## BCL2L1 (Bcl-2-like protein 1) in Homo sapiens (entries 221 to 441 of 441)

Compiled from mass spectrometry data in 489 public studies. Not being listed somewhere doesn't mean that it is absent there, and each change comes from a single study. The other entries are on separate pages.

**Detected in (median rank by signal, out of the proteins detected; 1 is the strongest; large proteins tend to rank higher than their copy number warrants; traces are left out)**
* pelvis — no. 3300 of 5400 (1 study)
* head and neck squamous cell carcinoma tumor — no. 4300 of 9200 (1 study)
* U-87 MG cells — no. 4000 of 7900 (2 studies, 3400 to 4600)
* Jurkat cells — no. 4000 of 7900 (4 studies, 3400 to 5500)
* CaOV3 cells — no. 3200 of 5000 (1 study)
* iPSC-derived neurons — no. 3700 of 6800 (4 studies, 2600 to 4900)
* RPE-1 cells — no. 3100 of 4600 (1 study)
* SK-MEL-28 cells — no. 4700 of 11000 (1 study)
* kidney tubulointerstitium — no. 3800 of 6800 (1 study)
* Huh7 cells (Homo sapiens with SARS coronavirus) — no. 3700 of 6500 (1 study)
* stem cell-derived islets — no. 3100 of 4700 (1 study)
* IGROV1 cells — no. 3300 of 5200 (1 study)
* kidney tubules — no. 3300 of 5000 (1 study)
* pancreatic stroma — no. 3400 of 5300 (1 study)
* SEM cells — no. 4200 of 8100 (1 study)
* pericytes (Homo sapiens with Severe acute respiratory syndrome coronavirus 2) — no. 3800 of 6500 (1 study)
* intestinal organoid monolayers (Homo sapiens with microbial community) — no. 3700 of 6300 (1 study)
* Hs 578T cells — no. 3600 of 5800 (1 study)
* induced pluripotent stem cells — no. 4200 of 7800 (7 studies, 2700 to 5500)
* mobilized peripheral blood CD34+ cells — no. 4300 of 8300 (1 study)
* HaCaT cells — no. 4500 of 9000 (2 studies)
* jejunal enterocytes — no. 3800 of 6200 (1 study)
* intestinal epithelial cell monolayers — no. 3600 of 5500 (1 study)
* MelJuSo cells — no. 3900 of 6700 (1 study)
* tumor — no. 3800 of 6200 (1 study)
* Huh7 cells (Homo sapiens with MERS coronavirus) — no. 4000 of 6900 (1 study)
* pancreatic neuroendocrine neoplasm — no. 4100 of 7000 (1 study)
* QBI-293 cells — no. 4100 of 7000 (1 study)
* organotypic epidermis — no. 4000 of 6700 (1 study)
* liver metastasis — no. 4100 of 7000 (1 study)
* BJ-5ta cells — no. 3900 of 6400 (1 study)
* HAP1 cells — no. 4300 of 7600 (5 studies, 1600 to 5600)
* leukemic stem/progenitor cells — no. 4400 of 7800 (1 study)
* 1321N1 cells — no. 5200 of 11000 (1 study)
* umbilical vein endothelial cells — no. 3800 of 5900 (2 studies, 3600 to 4000)
* MCF7 and T47D cells — no. 4300 of 7400 (1 study)
* skin tumor — no. 4000 of 6500 (1 study)
* pericytes (Homo sapiens with Human immunodeficiency virus 1 with Severe acute respiratory syndrome coronavirus 2) — no. 4000 of 6500 (1 study)
* lung tumor — no. 4200 of 6800 (2 studies, 4000 to 4300)
* articular chondrocytes — no. 4300 of 7200 (1 study)
* cholangiocytes — no. 4400 of 7500 (1 study)
* Merkel cell carcinoma xenograft tumor (Homo sapiens with Mus musculus) — no. 5200 of 11000 (1 study)
* MCF7 cells — no. 4300 of 7200 (9 studies, middle half 3500 to 4600)
* HT-1080 cells — no. 4600 of 8200 (3 studies, 2100 to 4800)
* SK-BR-3 cells — no. 3800 of 5600 (1 study)
* 22Rv1 cells — no. 4000 of 6000 (3 studies, 2400 to 4100)
* SKOV3-IP1 cells — no. 4100 of 6300 (1 study)
* cerebral cortex — no. 4000 of 6100 (2 studies, 3600 to 4400)
* SH-SY5Y cells — no. 5000 of 9400 (5 studies, 3400 to 6400)
* kidney cortex — no. 4100 of 6200 (1 study)
* iPSC-derived retinal pigment epithelium — no. 4600 of 7600 (1 study)
* iPSC-derived neuronal cells — no. 4600 of 7600 (1 study)
* RKO cells — no. 4500 of 7300 (3 studies, 3200 to 4600)
* A375 cells — no. 4700 of 8000 (4 studies, 3800 to 5700)
* prefrontal cortex — no. 4900 of 8500 (1 study)
* THP-1 macrophages (Homo sapiens with Vaccinia virus) — no. 4500 of 7200 (1 study)
* THP-1 macrophages — no. 4300 of 6300 (2 studies, 3800 to 4700)
* exocrine pancreas parenchyma — no. 4100 of 5900 (1 study)
* pericytes — no. 4300 of 6500 (1 study)
* A549-ACE2 cells (Homo sapiens with Severe acute respiratory syndrome coronavirus 2) — no. 4300 of 6300 (1 study)
* trophectoderm-like cells — no. 5000 of 8600 (1 study)
* LPS141 cells — no. 4900 of 8200 (1 study)
* BE(2)-C cells — no. 4700 of 7400 (1 study)
* A549-ACE2 cells — no. 4400 of 6300 (1 study)
* gastric cancer cell lines — no. 4800 of 7500 (1 study)
* mesangial cells — no. 4600 of 6800 (1 study)
* SK-MEL-2 cells — no. 5000 of 8000 (1 study)
* lymphoma cell lines — no. 5300 of 9100 (1 study)
* A549-hACE2 cells (Homo sapiens with Severe acute respiratory syndrome coronavirus 2) — no. 4600 of 6700 (1 study)
* kidney tubular epithelial cells — no. 5400 of 9200 (1 study)
* A549-hACE2 cells — no. 4600 of 6700 (1 study)
* OECM-1 cells — no. 4600 of 6700 (1 study)
* LP-1 cells — no. 5100 of 8100 (1 study)
* MDA-MB-468 cells — no. 4600 of 6700 (3 studies, 3500 to 5400)
* KYSE-270 cells — no. 5200 of 8300 (1 study)
* WM239A cells — no. 4800 of 7200 (1 study)
* OPM-2 cells — no. 5200 of 8100 (1 study)
* TT cells — no. 5200 of 8100 (1 study)
* OV231 cells — no. 4900 of 7200 (1 study)
* breast — no. 5000 of 7300 (1 study)
* colon organoids — no. 5100 of 7500 (1 study)
* OCI-Ly1 cells — no. 5400 of 7900 (1 study)
* HEK293 cells — no. 5500 of 8100 (3 studies, 1500 to 5700)
* foreskin fibroblasts — no. 5800 of 9000 (1 study)
* LS180 cells — no. 6500 of 11000 (1 study)
* D283 Med cells — no. 6400 of 9600 (1 study)
* embryoid bodies — no. 6200 of 9000 (1 study)
* embryonic stem cells — no. 6200 of 9000 (3 studies, 4200 to 6700)

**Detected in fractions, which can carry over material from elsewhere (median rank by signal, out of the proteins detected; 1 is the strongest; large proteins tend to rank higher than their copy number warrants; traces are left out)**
* P493-6 cells, membranes — no. 250 of 2700 (1 study)
* IMR-90 cells, soluble fraction — no. 590 of 7100 (1 study)
* U2OS cells, mitochondrial membranes — no. 790 of 3600 (1 study)
* U2OS cells, mitochondria-enriched membranes — no. 860 of 3900 (1 study)
* BEAS-2B cells, cytoplasm — no. 1100 of 3800 (1 study)
* IMR-90 cells, insoluble fraction — no. 1500 of 7300 (1 study)
* MDA-MB-231 cells, membranes — no. 1300 of 4300 (1 study)
* A549 cells, late endosomes (Homo sapiens with Influenza A virus) — no. 1700 of 7200 (1 study)

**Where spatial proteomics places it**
* mitochondrion — NCI-H1568 cells, NCI-H1975 cells, NCI-H727 cells, HEK293 cells
* mitochondrial membrane — HCC827 cells

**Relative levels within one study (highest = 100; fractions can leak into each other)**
* kidney cancer cell lines 100, biliary tract cancer cell lines 95, liver cancer cell lines 85, ovary cancer cell lines 84, down to bone cancer cell lines 38
* HCC1937 cells 100, LCC2 cells 64, SK-BR-3 cells 52, BT-549 cells 51, down to HCC1569 cells 35
* HCC1419 cells 100, T47D cells 92, HCC38 cells 92, HCC1143 cells 83, down to MCF7 cells 50
* MDA-MB-231 cells 100, SUM185PE cells 95, HCC1937 cells 72, MDA-MB-453 cells 59, down to HCC2157 cells 38
* liver sinusoidal endothelial cells 100, Kupffer cells 46, hepatic stellate cells 18, hepatocytes 9
* SK-MEL-1 cells 100, G-361 cells 45, RPMI-7951 cells 43, SK-MEL-3 cells 42, down to A375 cells 18
* DND-41 cells 100, COG-LL-332h cells 96, TALL-104 cells 80, ALL-SIL cells 74, down to MOLT-16 cells 22
* COR-L24 cells 100, SU.86.86 cells 62, TT cells 27, KYSE-270 cells 27
* CAL-33 cells 100, Jurkat cells 48, SK-N-AS cells 35, HEK293T cells 16
* HuH-6 cells 100, Huh7 cells 88, HepG2 cells 70, Hep3B cells 67, down to HLF cells 29
* K562 cells 100, BLM cells 87, A431 cells 70, NCI-H2030 cells 66, down to SK-MEL-2 cells 25
* SW1990 cells 100, AsPC-1 cells 53, Panc 10.05 cells 28, MIA PaCa-2 cells 19, down to HPAC cells 11
* Huh-6 cells 100, PH5CM-LTb1 cells 93, Huh7 cells 89, PH5CH-LTm cells 83, down to HLF cells 29
* KURAMOCHI cells 100, NIH:OVCAR-3 cells 76, CaOV3 cells 50, SK-OV-3 cells 50, down to IGROV1 cells 42
* bone marrow reticulocytes 100, reticulocytes 20
* K562 cells 100, MOLM-16 cells 23

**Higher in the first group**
* 6 Gy irradiation (48 h) vs untreated, in PBRM1 knockout cells [human 1BR3-hTERT immortalized fibroblasts]: 1.4-fold (n=2)
* RTCB knockout vs non-targeting control, both pre-treated with interferon alpha [human A549 lung adenocarcinoma cells pre-treated with interferon alpha]: quantified only in RTCB KO (n=4)
* cisplatin vs dimethylformamide vehicle [human A549 lung carcinoma cells]: 1.8-fold (n=5)
* PRDX6 knockdown vs control siRNA [human A549 lung carcinoma cells]: 1.8-fold (n=3)
* 4 Gy ionizing radiation vs unirradiated, both control siRNA [human A549 lung carcinoma cells]: 1.7-fold (n=3)
* bone marrow (immature) reticulocytes vs circulating reticulocytes [human bone marrow reticulocytes vs human circulating reticulocytes isolated from peripheral blood]: 4.8-fold (n=4)
* triple-negative breast tumor vs matched adjacent non-tumor tissue [surgically resected breast tissue from patients with triple-negative breast cancer]: 1.6-fold (n=9)
* STBD1 siRNA knockdown vs control siRNA [human clear cell renal cell carcinoma (ccRCC) cell line cells]: 2-fold (n=3)
* anti-CD3/CD28 activation with IL-2 (24 h) vs unstimulated [human CD8+ T cells isolated from peripheral blood]: quantified only in CD8 24 h (n=3)
* 24 h after BCR stimulation vs before stimulation [primary chronic lymphocytic leukemia B cells from peripheral blood of patients, cultured ex vivo]: quantified only in 24 h (n=6)
* 48 h after BCR stimulation vs before stimulation [primary chronic lymphocytic leukemia B cells from peripheral blood of patients, cultured ex vivo]: quantified only in 48 h (n=6)
* 96 h after BCR stimulation vs before stimulation [primary chronic lymphocytic leukemia B cells from peripheral blood of patients, cultured ex vivo]: quantified only in 96 h (n=6)
* polychromatophilic stage vs late basophilic stage [FACS-sorted erythroid cells from in vitro differentiation of human CD34+ hematopoietic stem and progenitor cells]: 2.5-fold (n=4)
* orthochromatic stage vs polychromatophilic stage [FACS-sorted erythroid cells from in vitro differentiation of human CD34+ hematopoietic stem and progenitor cells]: 3.9-fold (n=4)
* neoplastic parenchyma vs histologically healthy acinar parenchyma [microdissected parenchymal regions of pancreas from pancreatic ductal adenocarcinoma patients]: 2.3-fold (n=9)
* chronic heat stress 39 °C for 4 days vs 37 °C, Hsp90α knockout [human HEK293T cells]: 1.6-fold (n=3)
* Torin2 (24 h) vs DMSO [human HMC3 microglial cells]: 2-fold (n=3)
* NCGC-6782 (1 µM, 24 h) vs DMSO [human HT-1080 cells]: 1.6-fold (n=4)
* PHD2 and GSTP1 double knockout vs control [human HT29 colorectal cancer cells]: 1.7-fold (n=3)
* MERS-CoV infection (24 h) vs mock [human Huh7 hepatoma cells]: 1.3-fold (n=3)
* Inflachromene (5 days) vs untreated [proliferative early-passage human IMR90 lung fibroblasts]: 2.8-fold (n=3)
* induced hepatocytes vs iPSCs, both control [induced hepatocytes differentiated from human iPSCs in culture vs human induced pluripotent stem cells]: 1.7-fold (n=5)
* day 7 of neuronal induction vs undifferentiated iPSCs [human iPSC-derived cells carrying doxycycline-inducible NGN2, cultured feeder-free]: 2.5-fold (n=3)
* day 14 of neuronal induction vs undifferentiated iPSCs [human iPSC-derived cells carrying doxycycline-inducible NGN2, cultured feeder-free]: 2.8-fold (n=3)
* day 17 of differentiation vs day 0 [human induced pluripotent stem cells differentiated into keratinocytes in culture]: 1.9-fold (n=5)
* HSV-1 (MOI 0.1, 5 days) vs mock infection [human iPSC-derived (KOLF2.1J) neurons differentiated for 21 days]: 1.6-fold (n=3)
* day 7 of differentiation vs day 0 iPSCs [human Ff-I01 iPSCs differentiated into hepatocyte-like cells in 2D culture]: 4.1-fold (n=3)
* day 9 of differentiation vs day 0 iPSCs [human Ff-I01 iPSCs differentiated into hepatocyte-like cells in 2D culture]: 4.1-fold (n=3)
* day 11 of differentiation vs day 0 iPSCs [human Ff-I01 iPSCs differentiated into hepatocyte-like cells in 2D culture]: 3.2-fold (n=3)
* day 13 of differentiation vs day 0 iPSCs [human Ff-I01 iPSCs differentiated into hepatocyte-like cells in 2D culture]: 2.7-fold (n=3); this study has 2 more such comparisons
* CTL019 CAR-T cells (3 days) vs no CAR-T cells, non-targeting control [human JeKo-1 mantle cell lymphoma cells with CRISPR activation]: 1.9-fold (n=3)
* erdafitinib-resistant vs parental [human JMSU1 bladder cancer cells]: 2-fold (n=3)
* 10-fold excess cysteine vs complete medium (24 h) [human K562 cells]: 1.6-fold (n=4)
* liver metastasis vs normal adjacent colon mucosa [liver tissue of patients with metastatic colorectal cancer vs colon tissue of patients with metastatic colorectal cancer]: 4.1-fold (n=4)
* lymphocyte-rich hepatocellular carcinoma vs adjacent normal tissue [formalin-fixed paraffin-embedded liver tissue from patients with hepatocellular carcinoma]: 1.7-fold (n=13)
* 10 nM R1881 vs ethanol vehicle [human LNCaP cells grown in charcoal-stripped serum medium]: 2.4-fold (n=3)
* stimulation (anti-CD3/CD28, IL-12, IL-18, 18 h) vs IL-2 only [IL-2 expanded human MAIT cells isolated from blood and cultured]: 1.9-fold (n=4)
* TGF-β1 (10 days) vs untreated [human MCF10A cells]: 1.3-fold (n=2)
* long-term estrogen-deprived (LTED) vs parental, both serum-starved and unstimulated [human MCF7 breast cancer cells]: 1.7-fold (n=3)
* cisplatin-resistant vs cisplatin-sensitive [human MDA-MB-231 triple-negative breast cancer cells]: 1.7-fold (n=3)
* palbociclib (7 days) vs DMSO, serum-free medium for the last 24 h [human MDA-MB-231 breast cancer cells]: 1.4-fold (n=3)
* MDA-MB-231 triple-negative breast cancer cells vs non-tumorigenic MCF-10A cells [human MDA-MB-231 breast cancer cells vs human MCF-10A breast epithelial cells]: 1.9-fold (n=9)
* formalin-fixed paraffin-embedded vs fresh frozen preservation [WHO grade I meningioma tumour tissue from patients]: 1.9-fold (n=8)
* doxycycline-induced EWSR1-FLI1 knockdown vs untreated [human MHH-ES-1 Ewing sarcoma cells with doxycycline-inducible EWSR1-FLI1 shRNA]: 1.9-fold (n=3)
* PMA vs untreated [human MO3.13 oligodendroglial cell line]: quantified only in PMA (n=3)
* day 10 vs day 1 of differentiation, without IGF1 [primary human myotubes differentiated in culture from skeletal muscle myoblasts in serum-free medium]: 1.9-fold (n=4)
* day 59 duct-like organoids vs day 13 pancreatic progenitors [pancreatic cells differentiated in vitro from human embryonic stem cell line HUES8]: 1.7-fold (n=3)
* 10 µM TBBPA vs DMSO (8 days) [in vitro differentiated human SGBS adipocytes]: 2.3-fold (n=4)
* 10 µM TCBPA vs DMSO (8 days) [in vitro differentiated human SGBS adipocytes]: 1.5-fold (n=4)
* differentiated vs undifferentiated, wild type [human SH-SY5Y neuroblastoma cells]: 2.5-fold (n=3)
* differentiation for 10 days vs undifferentiated, wild type [human SH-SY5Y neuroblastoma cells]: 2-fold (n=3)
* doxycycline-induced EWSR1-FLI1 knockdown vs untreated [human SK-ES-1 Ewing sarcoma cells with doxycycline-inducible EWSR1-FLI1 shRNA]: 1.8-fold (n=3)
* MPP8 knockout vs non-targeting control [human SK-N-BE2 neuroblastoma cells expressing Cas9]: quantified only in MPP8 knockout (n=3)
* acidic pH 6.4 vs pH 7.4, both in hypoxia [human SW1222 colorectal cancer cells]: 2.3-fold (n=3)
* chronic vs acute stimulation at day 6 [in vitro stimulated primary human T cells]: 3.2-fold (n=3)
* PMA-differentiated M0 macrophages vs undifferentiated THP-1 monocytes [PMA-differentiated human THP-1 macrophages vs human THP-1 cells]: 3.3-fold (n=3)
* Nutlin-3a (24 h) vs DMSO, in parental cells [human U2OS osteosarcoma cells]: 2.3-fold (n=10)
* Nutlin-3a (24 h) vs DMSO, in RFX7 knock-out cells [human U2OS osteosarcoma cells]: 2.1-fold (n=10)
* CPSF6 knockdown vs non-silencing control, both at 37 °C [human U-2 OS osteosarcoma cells]: 2-fold (n=4)
* CPSF6 knockdown vs non-silencing control, both at 39 °C [human U-2 OS osteosarcoma cells]: 1.8-fold (n=4)
* H2O2 (20 min) vs untreated [chromatin fraction of human U2OS cells]: 2.4-fold (n=4)
* H2O2 (60 min) vs untreated [chromatin fraction of human U2OS cells]: 2-fold (n=4)
* DON plus prostratin vs untreated [human U937 promonocytic cells]: 1.4-fold (n=3)
* 1 mM glyoxal (48 h) vs untreated [primary human umbilical vein endothelial cells (HUVEC)]: 1.6-fold (n=4)

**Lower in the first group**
* 22Rv1 prostate cancer cells vs benign RWPE-1 cells, both in MEM [human 22Rv1 prostate cancer cells vs human RWPE-1 benign prostate epithelial cells]: 4.8-fold (n=3)
* development group (neonates and infants) vs children and adults [brain microvessels isolated from post-mortem human cortex]: 2.7-fold (n=10)
* 5 µM FRB44 vs untreated [patient-derived GNS166 glioma stem cells cultured as adherent neural stem cell cultures]: 1.8-fold (n=4)
* 5 µM FRB56 vs untreated [patient-derived GNS166 glioma stem cells cultured as adherent neural stem cell cultures]: 2.1-fold (n=4)
* DMAC1 knockout vs wild type [human HEK293T cells]: quantified only in wild type (n=3)
* MG132 vs DMSO in cysteine-free medium [human HEK293T cells]: 1.8-fold (n=4)
* day 7 vs day 0 of differentiation [human imBMEP-A immortalized bone marrow erythroid progenitor cells]: 12-fold (n=8)
* day 2 vs day 0 of neuronal differentiation [H9 human embryonic stem cells differentiating into induced neurons by NGN2 induction]: 1.4-fold (n=2)
* iPSC 201B7 vs parental dermal fibroblasts [human induced pluripotent stem cells 201B7 vs human dermal fibroblasts HDF1388 in culture]: 1.8-fold (n=3)
* passage 0 vs day 17 of differentiation [human induced pluripotent stem cells differentiated into keratinocytes in culture]: 2.5-fold (n=5)
* basal-out suspension culture vs Matrigel culture, both in differentiation medium for 6 days [human jejunal enteroids derived from adult stem cells]: 3.3-fold (n=4)
* apical-out suspension culture vs Matrigel culture, both in differentiation medium for 6 days [human jejunal enteroids derived from adult stem cells]: 5.3-fold (n=4)
* day 34 vs day 22 of differentiation [kidney organoids differentiated from human induced pluripotent stem cells]: 2.2-fold (n=3)
* differentiation day 1 (24 h) vs proliferating myoblasts (day -1) [immortalized human KM155C25 skeletal muscle satellite cells]: 1.5-fold (n=3)
* differentiation day 2 (48 h) vs proliferating myoblasts (day -1) [immortalized human KM155C25 skeletal muscle satellite cells]: 1.7-fold (n=3)
* differentiation day 3 (72 h) vs proliferating myoblasts (day -1) [immortalized human KM155C25 skeletal muscle satellite cells]: 1.8-fold (n=3)
* differentiation day 4 (96 h) vs proliferating myoblasts (day -1) [immortalized human KM155C25 skeletal muscle satellite cells]: 1.8-fold (n=3)
* LNCaP prostate cancer cells vs benign RWPE-1 cells, both in MEM [human LNCaP prostate cancer cells vs human RWPE-1 benign prostate epithelial cells]: 3.3-fold (n=3)
* actinomycin D (18 h) vs untreated [human MDA-MB-231 breast cancer cells]: 2.9-fold (n=5)
* E14 (1 µM, 18 h) vs DMSO [human MM.1S multiple myeloma cells]: 1.6-fold (n=4)
* IGF1 supplementation vs none, day 10 of differentiation [primary human myotubes differentiated in culture from skeletal muscle myoblasts in serum-free medium]: 1.5-fold (n=4)
* 5 uM brequinar (24 h) vs DMSO [human PaTu-8988T pancreatic cancer cells]: 1.3-fold (n=3)
* SW620 vs SW480 cells [human SW620 colorectal adenocarcinoma cells vs human SW480 colorectal adenocarcinoma cells]: 1.4-fold (n=3)
* MVA infection with cytosine arabinoside (12 h) vs mock-infected (12 h) [PMA-differentiated human THP-1 macrophages]: 1.3-fold (n=2)
* 32 °C vs 37 °C in CPSF6 knockdown cells [human U-2 OS osteosarcoma cells]: 2.2-fold (n=4)

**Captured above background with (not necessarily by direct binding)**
* FLAG-BAD pull-down vs empty vector pull-down [anti-FLAG pull-downs from human HCT116 colon cancer cells]: 18-fold (n=6)
* FLAG-BAD pull-down vs empty vector pull-down [anti-FLAG pull-downs from human HKE3 colon cancer cells]: 24-fold (n=6)
* ATG7(2) pull-down vs empty vector pull-down [anti-FLAG pull-downs from human Huh7 cells]: quantified only in ATG7(2) bait (n=3)
* BCL-xL antibody pull-down vs beads alone [anti-BCL-xL immunoprecipitates from uninfected human red blood cells]: quantified only in BCL-xL IP DMSO (n=2)
* MCL1 pull-down vs control IgG, in control siRNA cells [immunoprecipitates from human U2OS cells]: quantified only in MCL1 IP, control siRNA (n=3)
* MCL1 pull-down vs control IgG, in HUWE1 siRNA cells [immunoprecipitates from human U2OS cells]: quantified only in MCL1 IP, HUWE1 knockdown (n=3)

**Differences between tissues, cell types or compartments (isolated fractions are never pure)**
* late vs early endosomes, infected without amphotericin B [Homo sapiens A549 cells]: 1.7-fold higher (n=3)
* membrane/organelle fraction vs cytosol, resting cells [Homo sapiens CD4+ T cells]: 3.8-fold higher (n=3)
* cultured fibroblasts vs cultured keratinocytes [Homo sapiens]: 2.9-fold lower (n=5)
* HLE cells vs PH5CH hepatocytes [Homo sapiens]: 2.1-fold lower (n=3)
* hiPS cells vs HEK293 cells, both carrying inducible KRAB-dCas9 [Homo sapiens]: quantified only in inducible CRISPRi hiPSC (n=3)
* KURAMOCHI vs OVSAHO cells [Homo sapiens]: 2.1-fold higher (n=6)
* KURAMOCHI vs CAOV3 cells [Homo sapiens]: 1.8-fold higher (n=6)
* liver sinusoidal endothelial cells vs hepatocytes [Homo sapiens]: 12-fold higher (n=3)
* hSYN1::dTomato+ neurons vs SOX2::EGFP+ progenitors at day 40 [Homo sapiens]: 1.4-fold higher (n=3)
* hSYN1::dTomato+ neurons vs SOX2::EGFP+ progenitors at day 60 [Homo sapiens]: 1.4-fold higher (n=3)
* hSYN1::dTomato+ neurons vs SOX2::EGFP+ progenitors at day 90 [Homo sapiens]: 1.3-fold higher (n=3)
* skull vs pelvis [Homo sapiens]: 1.5-fold higher (n=15)